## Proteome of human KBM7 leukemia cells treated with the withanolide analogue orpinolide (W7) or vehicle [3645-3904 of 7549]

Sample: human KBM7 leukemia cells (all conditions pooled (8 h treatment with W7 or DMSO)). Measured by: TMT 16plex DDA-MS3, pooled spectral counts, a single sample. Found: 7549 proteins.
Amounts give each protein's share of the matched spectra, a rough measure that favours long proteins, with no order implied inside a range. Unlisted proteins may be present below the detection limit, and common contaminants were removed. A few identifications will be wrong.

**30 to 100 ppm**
- AAK1 AP2-associated protein kinase 1 [Q2M2I8]
- AAMDC Mth938 domain-containing protein [Q9H7C9]
- ABT1 Activator of basal transcription 1 [Q9ULW3]
- ACBD6 Acyl-CoA-binding domain-containing protein 6 [Q9BR61]
- ACSL5 Long-chain-fatty-acid--CoA ligase 5 [Q9ULC5]
- ACTR1B Beta-centractin [P42025]
- ADGRE5 Adhesion G protein-coupled receptor E5 [P48960]
- AHR Aryl hydrocarbon receptor [P35869]
- AK6 Adenylate kinase isoenzyme 6 [Q9Y3D8]
- ANAPC2 Anaphase-promoting complex subunit 2 [Q9UJX6]
- ANAPC7 Anaphase-promoting complex subunit 7 [Q9UJX3]
- ANKRD50 Ankyrin repeat domain-containing protein 50 [Q9ULJ7]
- ARGLU1 Arginine and glutamate-rich protein 1 [Q9NWB6]
- ARHGAP27 Rho GTPase-activating protein 27 [Q6ZUM4]
- ATAD1 Outer mitochondrial transmembrane helix translocase [Q8NBU5]
- ATP1A3 Sodium/potassium-transporting ATPase subunit alpha-3 [P13637]
- ATP6V0A2 V-type proton ATPase 116 kDa subunit a 2 [Q9Y487]
- BABAM1 BRISC and BRCA1-A complex member 1 [Q9NWV8]
- BABAM2 BRISC and BRCA1-A complex member 2 [Q9NXR7]
- BAG1 BAG family molecular chaperone regulator 1 [Q99933]
- BCAP29 B-cell receptor-associated protein 29 [Q9UHQ4]
- BCL2L13 Bcl-2-like protein 13 [Q9BXK5]
- BECN1 Beclin-1 [Q14457]
- BMI1 Polycomb complex protein BMI-1 [P35226]
- BOLA2 BolA-like protein 2 [Q9H3K6]
- BROX BRO1 domain-containing protein BROX [Q5VW32]
- CA8 Carbonic anhydrase-related protein [P35219]
- CARD8 Caspase recruitment domain-containing protein 8 [Q9Y2G2]
- CASKIN2 Caskin-2 [Q8WXE0]
- CCDC102A Coiled-coil domain-containing protein 102A [Q96A19]
- CCNB2 G2/mitotic-specific cyclin-B2 [O95067]
- CD34 Hematopoietic progenitor cell antigen CD34 [P28906]
- CD47 Leukocyte surface antigen CD47 [Q08722]
- CD99 CD99 antigen [P14209]
- CDC23 Cell division cycle protein 23 homolog [Q9UJX2]
- CDKN1B Cyclin-dependent kinase inhibitor 1B [P46527]
- CEP170B Centrosomal protein of 170 kDa protein B [Q9Y4F5]
- CEP41 Centrosomal protein of 41 kDa [Q9BYV8]
- CEP83 Centrosomal protein of 83 kDa [Q9Y592]
- CHKA Choline kinase alpha [P35790]
- CHMP4A Charged multivesicular body protein 4a [Q9BY43]
- CNOT7 CCR4-NOT transcription complex subunit 7 [Q9UIV1]
- COA7 Cytochrome c oxidase assembly factor 7 [Q96BR5]
- COG6 Conserved oligomeric Golgi complex subunit 6 [Q9Y2V7]
- COL6A2 Collagen alpha-2(VI) chain [P12110]
- COMMD10 COMM domain-containing protein 10 [Q9Y6G5]
- COQ9 Ubiquinone biosynthesis protein COQ9, mitochondrial [O75208]
- CPPED1 Serine/threonine-protein phosphatase CPPED1 [Q9BRF8]
- CRACR2A EF-hand calcium-binding domain-containing protein 4B [Q9BSW2]
- DCAF5 DDB1- and CUL4-associated factor 5 [Q96JK2]
- DDX55 ATP-dependent RNA helicase DDX55 [Q8NHQ9]
- DHODH Dihydroorotate dehydrogenase (quinone), mitochondrial [Q02127]
- DHX33 ATP-dependent RNA helicase DHX33 [Q9H6R0]
- DIMT1 Dimethyladenosine transferase [Q9UNQ2]
- DNMBP Dynamin-binding protein [Q6XZF7]
- DNPEP Aspartyl aminopeptidase [Q9ULA0]
- DNPH1 5-hydroxymethyl-dUMP N-hydrolase [O43598]
- DOHH Deoxyhypusine hydroxylase [Q9BU89]
- EBP 3-beta-hydroxysteroid-Delta(8),Delta(7)-isomerase [Q15125]
- EDRF1 Erythroid differentiation-related factor 1 [Q3B7T1]
- EEF1A2 Elongation factor 1-alpha 2 [Q05639]
- EFHD1 EF-hand domain-containing protein D1 [Q9BUP0]
- EIF2B2 Translation initiation factor eIF2B subunit beta [P49770]
- ELP4 Elongator complex protein 4 [Q96EB1]
- EMC7 Endoplasmic reticulum membrane protein complex subunit 7 [Q9NPA0]
- ENDOD1 Endonuclease domain-containing 1 protein [O94919]
- ENO2 Gamma-enolase [P09104]
- ENSEMBL:ENSBTAP00000034412 (Bos taurus) similar to C4b-binding protein alpha chain
- EPB41L1 Band 4.1-like protein 1 [Q9H4G0]
- ERCC4 DNA repair endonuclease XPF [Q92889]
- ERICH1 Glutamate-rich protein 1 [Q86X53]
- FADS2 Acyl-CoA 6-desaturase [O95864]
- FAM111A Serine protease FAM111A [Q96PZ2]
- FASTKD5 FAST kinase domain-containing protein 5, mitochondrial [Q7L8L6]
- FBXO38 F-box only protein 38 [Q6PIJ6]
- FEM1B Protein fem-1 homolog B [Q9UK73]
- FERMT1 Fermitin family homolog 1 [Q9BQL6]
- FGD3 FYVE, RhoGEF and PH domain-containing protein 3 [Q5JSP0]
- FOCAD Focadhesin [Q5VW36]
- FPGS Folylpolyglutamate synthase, mitochondrial [Q05932]
- FZD6 Frizzled-6 [O60353]
- GAMT Guanidinoacetate N-methyltransferase [Q14353]
- GAN Gigaxonin [Q9H2C0]
- GBP1 Guanylate-binding protein 1 [P32455]
- GGA1 ADP-ribosylation factor-binding protein GGA1 [Q9UJY5]
- GID8 Glucose-induced degradation protein 8 homolog [Q9NWU2]
- GNA13 Guanine nucleotide-binding protein subunit alpha-13 [Q14344]
- GNA15 Guanine nucleotide-binding protein subunit alpha-15 [P30679]
- GPAA1 GPI-anchor transamidase component GPAA1 [O43292]
- GSK3A Glycogen synthase kinase-3 alpha [P49840]
- GTF2H2 General transcription factor IIH subunit 2 [Q13888]
- GYPC Glycophorin-C [P04921]
- H6PD GDH/6PGL endoplasmic bifunctional protein [O95479]
- HAUS8 HAUS augmin-like complex subunit 8 [Q9BT25]
- HELZ2 3'-5' exoribonuclease HELZ2 [Q9BYK8]
- HEXIM1 Protein HEXIM1 [O94992]
- HMG20A High mobility group protein 20A [Q9NP66]
- IMPDH1 Inosine-5'-monophosphate dehydrogenase 1 [P20839]
- ING3 Inhibitor of growth protein 3 [Q9NXR8]
- INTS9 Integrator complex subunit 9 [Q9NV88]
- IRGQ Immunity-related GTPase family Q protein [Q8WZA9]
- ITPKB Inositol-trisphosphate 3-kinase B [P27987]
- IVD Isovaleryl-CoA dehydrogenase, mitochondrial [P26440]
- JADE1 Protein Jade-1 [Q6IE81]
- JMJD6 Bifunctional arginine demethylase and lysyl-hydroxylase JMJD6 [Q6NYC1]
- KDM2B Lysine-specific demethylase 2B [Q8NHM5]
- KNSTRN Small kinetochore-associated protein [Q9Y448]
- KRIT1 Krev interaction trapped protein 1 [O00522]
- KRR1 KRR1 small subunit processome component homolog [Q13601]
- LGALS9 Galectin-9 [O00182]
- LIN28B Protein lin-28 homolog B [Q6ZN17]
- LONP2 Lon protease homolog 2, peroxisomal [Q86WA8]
- LRWD1 Leucine-rich repeat and WD repeat-containing protein 1 [Q9UFC0]
- LSM4 U6 snRNA-associated Sm-like protein LSm4 [Q9Y4Z0]
- MAGI3 Membrane-associated guanylate kinase, WW and PDZ domain-containing protein 3 [Q5TCQ9]
- MAN2A1 Alpha-mannosidase 2 [Q16706]
- MBD1 Methyl-CpG-binding domain protein 1 [Q9UIS9]
- MBOAT7 Membrane-bound acylglycerophosphatidylinositol O-acyltransferase MBOAT7 [Q96N66]
- MED23 Mediator of RNA polymerase II transcription subunit 23 [Q9ULK4]
- MICU1 Calcium uptake protein 1, mitochondrial [Q9BPX6]
- MLKL Mixed lineage kinase domain-like protein [Q8NB16]
- MME Neprilysin [P08473]
- MMS22L Protein MMS22-like [Q6ZRQ5]
- MOB1B MOB kinase activator 1B [Q7L9L4]
- MRPS11 Small ribosomal subunit protein uS11m [P82912]
- MT1E Metallothionein-1E [P04732]
- MTMR12 Myotubularin-related protein 12 [Q9C0I1]
- MYCBP c-Myc-binding protein [Q99417]
- MYO1C Unconventional myosin-Ic [O00159]
- NAV1 Neuron navigator 1 [Q8NEY1]
- NCAPH2 Condensin-2 complex subunit H2 [Q6IBW4]
- NCF4 Neutrophil cytosol factor 4 [Q15080]
- NCOA6 Nuclear receptor coactivator 6 [Q14686]
- NDUFAF3 NADH dehydrogenase [ubiquinone] 1 alpha subcomplex assembly factor 3 [Q9BU61]
- NENF Neudesin [Q9UMX5]
- NFATC3 Nuclear factor of activated T-cells, cytoplasmic 3 [Q12968]
- NFKBIB NF-kappa-B inhibitor beta [Q15653]
- NIT1 Deaminated glutathione amidase [Q86X76]
- NKAPD1 Uncharacterized protein NKAPD1 [Q6ZUT1]
- NLE1 Notchless protein homolog 1 [Q9NVX2]
- NOTCH1 Neurogenic locus notch homolog protein 1 [P46531]
- NPC1 NPC intracellular cholesterol transporter 1 [O15118]
- NR3C1 Glucocorticoid receptor [P04150]
- NSMCE3 Non-structural maintenance of chromosomes element 3 homolog [Q96MG7]
- NSMCE4A Non-structural maintenance of chromosomes element 4 homolog A [Q9NXX6]
- NSUN5 28S rRNA (cytosine-C(5))-methyltransferase [Q96P11]
- NTMT1 N-terminal Xaa-Pro-Lys N-methyltransferase 1 [Q9BV86]
- NUP42 Nucleoporin NUP42 [O15504]
- NUP58 Nucleoporin p58/p45 [Q9BVL2]
- NXN Nucleoredoxin [Q6DKJ4]
- ORC5 Origin recognition complex subunit 5 [O43913]
- OTUD5 OTU domain-containing protein 5 [Q96G74]
- PAN2 PAN2-PAN3 deadenylation complex catalytic subunit PAN2 [Q504Q3]
- PARP12 Protein mono-ADP-ribosyltransferase PARP12 [Q9H0J9]
- PARP9 Protein mono-ADP-ribosyltransferase PARP9 [Q8IXQ6]
- PDE3B cGMP-inhibited 3',5'-cyclic phosphodiesterase 3B [Q13370]
- PDXP Chronophin [Q96GD0]
- PEG10 Retrotransposon-derived protein PEG10 [Q86TG7]
- PFDN5 Prefoldin subunit 5 [Q99471]
- PHKA2 Phosphorylase b kinase regulatory subunit alpha, liver isoform [P46019]
- PHLDB1 Pleckstrin homology-like domain family B member 1 [Q86UU1]
- PIP5K1A Phosphatidylinositol 4-phosphate 5-kinase type-1 alpha [Q99755]
- PLBD2 Putative phospholipase B-like 2 [Q8NHP8]
- PLD6 Mitochondrial cardiolipin hydrolase [Q8N2A8]
- PLEKHA2 Pleckstrin homology domain-containing family A member 2 [Q9HB19]
- POLDIP2 Polymerase delta-interacting protein 2 [Q9Y2S7]
- POLR3E DNA-directed RNA polymerase III subunit RPC5 [Q9NVU0]
- PPP2R5A Serine/threonine-protein phosphatase 2A 56 kDa regulatory subunit alpha isoform [Q15172]
- PPP2R5C Serine/threonine-protein phosphatase 2A 56 kDa regulatory subunit gamma isoform [Q13362]
- PPP3CA Protein phosphatase 3 catalytic subunit alpha [Q08209]
- PRDM2 PR domain zinc finger protein 2 [Q13029]
- PRIM2 DNA primase large subunit [P49643]
- PRKRA Interferon-inducible double-stranded RNA-dependent protein kinase activator A [O75569]
- PTGES2 Prostaglandin E synthase 2 [Q9H7Z7]
- PTPRA Receptor-type tyrosine-protein phosphatase alpha [P18433]
- PTPRK Receptor-type tyrosine-protein phosphatase kappa [Q15262]
- PXN Paxillin [P49023]
- RAPGEF1 Rap guanine nucleotide exchange factor 1 [Q13905]
- RBCK1 RanBP-type and C3HC4-type zinc finger-containing protein 1 [Q9BYM8]
- RC3H1 Roquin-1 [Q5TC82]
- RFX5 DNA-binding protein RFX5 [P48382]
- RHOT1 Mitochondrial Rho GTPase 1 [Q8IXI2]
- RIGI Antiviral innate immune response receptor RIG-I [O95786]
- RPF2 Ribosome production factor 2 homolog [Q9H7B2]
- RSU1 Ras suppressor protein 1 [Q15404]
- RXRB Retinoic acid receptor RXR-beta [P28702]
- SAMD1 Sterile alpha motif domain-containing protein 1 [Q6SPF0]
- SCAMP2 Secretory carrier-associated membrane protein 2 [O15127]
- SDCCAG8 Serologically defined colon cancer antigen 8 [Q86SQ7]
- SENP3 Sentrin-specific protease 3 [Q9H4L4]
- SEPHS1 Selenide, water dikinase 1 [P49903]
- SGPL1 Sphingosine-1-phosphate lyase 1 [O95470]
- SHMT1 Serine hydroxymethyltransferase, cytosolic [P34896]
- SIKE1 Suppressor of IKBKE 1 [Q9BRV8]
- SKA3 Spindle and kinetochore-associated protein 3 [Q8IX90]
- SLC27A4 Long-chain fatty acid transport protein 4 [Q6P1M0]
- SLC29A1 Equilibrative nucleoside transporter 1 [Q99808]
- SLC9A6 Sodium/hydrogen exchanger 6 [Q92581]
- SMAP2 Stromal membrane-associated protein 2 [Q8WU79]
- SNX4 Sorting nexin-4 [O95219]
- SP110 Sp110 nuclear body protein [Q9HB58]
- SPATS2L SPATS2-like protein [Q9NUQ6]
- SPICE1 Spindle and centriole-associated protein 1 [Q8N0Z3]
- SRPK2 SRSF protein kinase 2 [P78362]
- SRSF10 Serine/arginine-rich splicing factor 10 [O75494]
- SSH1 Protein phosphatase Slingshot homolog 1 [Q8WYL5]
- SSR3 Translocon-associated protein subunit gamma [Q9UNL2]
- SSR4 Translocon-associated protein subunit delta [P51571]
- SSU72 RNA polymerase II subunit A C-terminal domain phosphatase SSU72 [Q9NP77]
- STAT4 Signal transducer and activator of transcription 4 [Q14765]
- STXBP1 Syntaxin-binding protein 1 [P61764]
- SYNJ2BP Synaptojanin-2-binding protein [P57105]
- TAF5L TAF5-like RNA polymerase II p300/CBP-associated factor-associated factor 65 kDa subunit 5L [O75529]
- TAP1 Antigen peptide transporter 1 [Q03518]
- TAP2 Antigen peptide transporter 2 [Q03519]
- TBC1D31 TBC1 domain family member 31 [Q96DN5]
- TDRD7 Tudor domain-containing protein 7 [Q8NHU6]
- TET2 Methylcytosine dioxygenase TET2 [Q6N021]
- TEX30 Testis-expressed protein 30 [Q5JUR7]
- TGM2 Protein-glutamine gamma-glutamyltransferase 2 [P21980]
- THUMPD3 tRNA (guanine(6)-N(2))-methyltransferase THUMP3 [Q9BV44]
- TIA1 Cytotoxic granule associated RNA binding protein TIA1 [P31483]
- TIMM8B Mitochondrial import inner membrane translocase subunit Tim8 B [Q9Y5J9]
- TJAP1 Tight junction-associated protein 1 [Q5JTD0]
- TLN2 Talin-2 [Q9Y4G6]
- TMA16 Translation machinery-associated protein 16 [Q96EY4]
- TMSB4X Thymosin beta-4 [P62328]
- TOMM22 Mitochondrial import receptor subunit TOM22 homolog [Q9NS69]
- TOR4A Torsin-4A [Q9NXH8]
- TP53BP2 Apoptosis-stimulating of p53 protein 2 [Q13625]
- TP53RK EKC/KEOPS complex subunit TP53RK [Q96S44]
- TRIM22 E3 ubiquitin-protein ligase TRIM22 [Q8IYM9]
- TRIOBP TRIO and F-actin-binding protein [Q9H2D6]
- TRPM7 Transient receptor potential cation channel subfamily M member 7 [Q96QT4]
- TRPV2 Transient receptor potential cation channel subfamily V member 2 [Q9Y5S1]
- TTI1 TELO2-interacting protein 1 homolog [O43156]
- TXNDC12 Thioredoxin domain-containing protein 12 [O95881]
- TYW1 S-adenosyl-L-methionine-dependent tRNA 4-demethylwyosine synthase TYW1 [Q9NV66]
- UBE2G2 Ubiquitin-conjugating enzyme E2 G2 [P60604]
- UBLCP1 Ubiquitin-like domain-containing CTD phosphatase 1 [Q8WVY7]
- UBTD2 Ubiquitin domain-containing protein 2 [Q8WUN7]
- UPF3A Regulator of nonsense transcripts 3A [Q9H1J1]
- USP25 Ubiquitin carboxyl-terminal hydrolase 25 [Q9UHP3]
- UTP23 rRNA-processing protein UTP23 homolog [Q9BRU9]
- VAMP2 Vesicle-associated membrane protein 2 [P63027]
- VPS37B Vacuolar protein sorting-associated protein 37B [Q9H9H4]
- VPS50 Syndetin [Q96JG6]
- WASF2 Actin-binding protein WASF2 [Q9Y6W5]
- WDR41 WD repeat-containing protein 41 [Q9HAD4]
- XPA DNA repair protein complementing XP-A cells [P23025]
- YES1 Tyrosine-protein kinase Yes [P07947]
- ZBTB33 Transcriptional regulator Kaiso [Q86T24]
- ZCCHC3 Zinc finger CCHC domain-containing protein 3 [Q9NUD5]
- ZFAND6 AN1-type zinc finger protein 6 [Q6FIF0]
- ZFYVE1 Zinc finger FYVE domain-containing protein 1 [Q9HBF4]
- ZNF281 Zinc finger protein 281 [Q9Y2X9]
- ZNF384 Zinc finger protein 384 [Q8TF68]
- ZNF521 Zinc finger protein 521 [Q96K83]
- ZNF593 Zinc finger protein 593 [O00488]
- ZNF706 Zinc finger protein 706 [Q9Y5V0]